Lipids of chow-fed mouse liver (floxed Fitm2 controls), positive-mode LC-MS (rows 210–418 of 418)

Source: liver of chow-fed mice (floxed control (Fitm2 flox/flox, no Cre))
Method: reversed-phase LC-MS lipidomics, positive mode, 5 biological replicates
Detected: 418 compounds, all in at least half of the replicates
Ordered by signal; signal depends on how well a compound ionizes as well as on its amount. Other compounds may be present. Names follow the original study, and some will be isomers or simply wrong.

| Rank | Molecule |
| --- | --- |
| 210 | GlcCer 18:1;O2/24:1 |
| 211 | DG 17:1_18:2 |
| 212 | Cer 17:1;O2/24:1 |
| 213 | Cer 18:1;O2/23:0 |
| 214 | Sphinganine |
| 215 | TG 18:3/22:6/22:6 |
| 216 | Cer 18:1;O2/20:0 |
| 217 | TG 18:1/22:4/22:5 |
| 218 | TG 16:0_18:1_24:0 |
| 219 | DG 20:0_18:2 |
| 220 | TG 16:0_18:2_24:0 |
| 221 | CE 20:3 |
| 222 | TG 18:4_18:3_18:3 |
| 223 | TG 18:1/22:1/22:6 |
| 224 | TG 18:3/17:1/22:6 |
| 225 | TG 14:0_20:5_22:6 |
| 226 | TG 16:1/14:0/14:0 |
| 227 | TG 18:2/13:0/22:6 |
| 228 | TG 10:0_18:1_22:6 |
| 229 | TG 10:0_18:2_18:2 |
| 230 | TG 18:1/18:1/24:1 |
| 231 | TG 19:1_18:1_20:3 |
| 232 | CL 18:2_16:0_18:2_18:1 |
| 233 | TG O-18:0/16:0/18:2 |
| 234 | TG 15:0_16:1_16:1 |
| 235 | TG 16:1/10:0/18:2 |
| 236 | CL 18:2_20:4_18:1_18:2 |
| 237 | Cer 17:1;O2/22:0 |
| 238 | TG P-18:0/18:0/20:4 |
| 239 | TG 19:1_18:2_22:5 |
| 240 | TG O-16:0/16:0/20:4 |
| 241 | Cer 18:2;O2/23:0 |
| 242 | TG 15:0_18:3_18:3 |
| 243 | DG 15:0_18:2 |
| 244 | TG 18:1/18:2/21:1 |
| 245 | CL 23:0_18:0_18:0_20:4 |
| 246 | TG 20:3_22:5_22:6 |
| 247 | GlcCer 18:1;O2/16:0 |
| 248 | DG 17:1_18:1 |
| 249 | CL 18:2_18:2_18:2_22:6 |
| 250 | TG 18:3/20:5/22:6 |
| 251 | DG 22:1_18:2 |
| 252 | CL 21:0_16:0_22:5_22:6 |
| 253 | TG 19:0_18:1_20:4 |
| 254 | TG 15:0_16:0_16:0 |
| 255 | CE 22:5 |
| 256 | Cer 18:0;O2/22:0 |
| 257 | TG 19:0_18:1_20:3 |
| 258 | TG 18:1/22:1/22:5 |
| 259 | Cer 18:1;O2/25:0 |
| 260 | TG 18:2/22:6/22:6 |
| 261 | Sphingosine |
| 262 | TG 18:1/18:1/21:0 |
| 263 | CE 16:0 |
| 264 | TG 18:1/18:1/24:0 |
| 265 | TG 19:0_18:2_20:3 |
| 266 | DG 22:6_22:6 |
| 267 | GlcCer 18:1;O2/23:0 |
| 268 | TG O-18:0/16:0/16:0 |
| 269 | CL 20:2_18:2_18:2_18:1 |
| 270 | DG 15:0_18:1 |
| 271 | TG P-18:0/18:0/22:5 |
| 272 | DG 18:3_22:6 |
| 273 | CL 18:2_16:1_16:1_18:2 |
| 274 | TG O-20:0_16:0_18:1 |
| 275 | TG 22:1_18:2_22:5 |
| 276 | TG O-16:0/16:0/22:4 |
| 277 | Cer 18:1;O2/18:0 |
| 278 | TG 16:0_14:0_14:0 |
| 279 | TG 22:6_17:1_22:6 |
| 280 | TG 18:0_18:0_18:0 |
| 281 | TG 16:1/13:0/18:2 |
| 282 | TG 11:0_18:2_18:2 |
| 283 | Cer 18:0;O2/24:0 |
| 284 | TG 18:1/22:0/22:6 |
| 285 | TG P-18:0/16:0/16:1 |
| 286 | CL 18:2_20:3_18:2_20:3 |
| 287 | TG 20:1_20:3_22:5 |
| 288 | TG 22:5_17:1_20:4 |
| 289 | DG 18:1_22:1 |
| 290 | TG O-20:0_16:0_18:2 |
| 291 | TG 18:0/22:5/22:6 |
| 292 | TG O-16:0/16:0/16:0 |
| 293 | TG 16:0_18:1_19:0 |
| 294 | TG 19:0_18:1_22:5 |
| 295 | CL 18:2_18:1_16:0_18:1 |
| 296 | CL 18:2_18:2_18:2_22:5 |
| 297 | DG 20:4_22:6 |
| 298 | CL 18:2_16:1_16:1_18:1 |
| 299 | TG O-18:0/16:0/18:3 |
| 300 | TG O-16:0/18:1/22:5 |
| 301 | TG 19:1_18:1_22:5 |
| 302 | TG 18:1/22:1/22:4 |
| 303 | TG 18:3/12:1/18:2 |
| 304 | TG 16:0_18:1_21:0 |
| 305 | DG 20:3_22:5 |
| 306 | TG 19:0_18:2_22:6 |
| 307 | TG 15:0_22:6_22:6 |
| 308 | TG 19:1_18:2_22:6 |
| 309 | DG 14:0_20:4 |
| 310 | TG P-18:0/18:1/18:2 |
| 311 | GlcCer 18:1;O2/20:0 |
| 312 | CL 18:2_16:0_16:0_18:1 |
| 313 | TG 20:3_22:6_22:6 |
| 314 | TG 15:0_22:5_22:6 |
| 315 | TG 20:5_14:2_18:2 |
| 316 | CL 18:1_16:0_16:1_18:2 |
| 317 | DG 16:1_14:0 |
| 318 | TG 18:3/20:5/20:5 |
| 319 | TG O-20:0_16:0_16:0 |
| 320 | TG 20:4_22:6_22:6 |
| 321 | CL 18:2_16:1_22:6_16:1 |
| 322 | TG O-18:0/16:0/22:4 |
| 323 | TG P-18:0/18:1/18:1 |
| 324 | TG 18:1/18:2/23:1 |
| 325 | DG 14:0_22:6 |
| 326 | TG 22:0_18:2_22:6 |
| 327 | TG 18:1/22:0/22:5 |
| 328 | DG 19:1_18:2 |
| 329 | TG 20:5_17:1_22:6 |
| 330 | TG 22:6_22:6_22:6 |
| 331 | TG O-20:0_18:1_18:1 |
| 332 | DG 18:3_18:3 |
| 333 | TG 20:1_22:6_22:6 |
| 334 | TG 15:0_20:5_22:6 |
| 335 | CL 18:3_16:1_18:2_18:2 |
| 336 | CE 20:2 |
| 337 | TG 20:5_22:6_22:6 |
| 338 | TG 26:1_18:1_18:2 |
| 339 | TG O-18:0/18:0/22:5 |
| 340 | CL 22:6_16:0_20:0_22:6 |
| 341 | CL 18:1_16:0_16:0_18:1 |
| 342 | TG 22:5_22:6_22:6 |
| 343 | Cer 18:2;O2/24:1 |
| 344 | GlcCer 18:1;O2/12:0 |
| 345 | Cer 18:2;O2/20:0 |
| 346 | DG 18:3_20:5 |
| 347 | Cer 18:1;O2/25:1 |
| 348 | TG 26:0_16:0_18:1 |
| 349 | Cer 18:0;O3/23:0 |
| 350 | Cer 18:1;O2/17:0 |
| 351 | Cer 18:0;O2/23:0 |
| 352 | CL 22:6_18:1_20:0_22:6 |
| 353 | CL 18:3_18:2_22:6_16:1 |
| 354 | DG 19:1_18:1 |
| 355 | TG 16:0/8:0/18:1 |
| 356 | DG 18:1_22:0 |
| 357 | TG 24:1_18:2_22:6 |
| 358 | TG 26:0_16:0_18:2 |
| 359 | DG 16:0_14:0 |
| 360 | TG 18:1/22:6/24:1 |
| 361 | TG 26:0_18:1_18:2 |
| 362 | TG 18:1/18:1/23:1 |
| 363 | TG 16:0_16:0_24:0 |
| 364 | DG 20:1_22:6 |
| 365 | Cer 17:0;O3/24:0 |
| 366 | DG 17:0_20:4 |
| 367 | TG 18:1/18:2/23:0 |
| 368 | TG 28:1_18:1_24:2 |
| 369 | TG 26:0_18:1_18:1 |
| 370 | Cer 18:1;O2/26:0 |
| 371 | CL 18:2_18:1_22:5_18:2 |
| 372 | Cer 18:0;O3/22:0 |
| 373 | TG 20:1_22:5_22:5 |
| 374 | CL 17:1_18:2_18:2_18:2 |
| 375 | DG 18:0_22:4 |
| 376 | CL 22:2_18:0_20:4_20:4 |
| 377 | TG 18:1/20:3/24:0 |
| 378 | TG 16:0_18:1_23:0 |
| 379 | TG 26:1_18:1_18:1 |
| 380 | CL 21:0_16:0_20:3_22:6 |
| 381 | TG 30:0_18:1_20:1 |
| 382 | TG 28:0_18:1_24:2 |
| 383 | CL 18:2_16:0_18:2_18:2 |
| 384 | TG 26:1_18:2_18:2 |
| 385 | CL 22:6_16:1_22:6_18:2 |
| 386 | TG 18:0/16:0/17:0 |
| 387 | TG 30:1_18:1_20:1 |
| 388 | TG 18:1/22:6/24:0 |
| 389 | CL 18:4_18:2_18:2_18:2 |
| 390 | TG 26:1_18:1_24:2 |
| 391 | TG 16:0/9:0/18:2 |
| 392 | TG 18:1/18:1/23:0 |
| 393 | TG 16:0/8:0/22:6 |
| 394 | TG 30:0_18:1_18:1 |
| 395 | DG 12:0_18:2 |
| 396 | CL 18:1_18:1_18:1_16:0 |
| 397 | CL 19:0_18:0_18:1_22:6 |
| 398 | DG 20:0_22:6 |
| 399 | Cer 17:0;O3/23:0 |
| 400 | Cer 17:0;O3/24:1 |
| 401 | CL 20:2_16:0_22:6_22:6 |
| 402 | Cer 17:0;O3/22:0 |
| 403 | CL 18:2_18:2_18:1_16:0 |
| 404 | CL 22:4_20:1_18:0_20:4 |
| 405 | TG 18:2/18:2/23:1 |
| 406 | CL 17:1_18:1_18:2_18:2 |
| 407 | DG 16:1_20:5 |
| 408 | CE 17:1 |
| 409 | CL 18:4_18:2_16:1_18:2 |
| 410 | TG 16:0_12:0_14:0 |
| 411 | CL 18:2_20:3_22:6_18:2 |
| 412 | TG 22:5_22:5_22:6 |
| 413 | CL 18:2_22:6_18:2_20:3 |
| 414 | CL 18:2_18:2_18:2_22:2 |
| 415 | CE 18:0 |
| 416 | CL 18:2_20:3_22:5_18:2 |
| 417 | Cer 18:0;O3/40:4 |
| 418 | Cer 18:0;O3/38:3 |